Isocitrate dehydrogenase (NAD(+)) 3 non-catalytic subunit gamma, isoform D (CG5028) in Drosophila melanogaster [A8JRC1]

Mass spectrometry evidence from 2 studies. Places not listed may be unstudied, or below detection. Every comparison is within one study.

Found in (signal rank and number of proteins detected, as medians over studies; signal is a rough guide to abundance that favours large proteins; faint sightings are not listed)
- whole body [no. 110 of 3100 (1 study)]
- female reproductive tract [no. 640 of 1700 (1 study)]
- male accessory gland [no. 750 of 1500 (1 study)]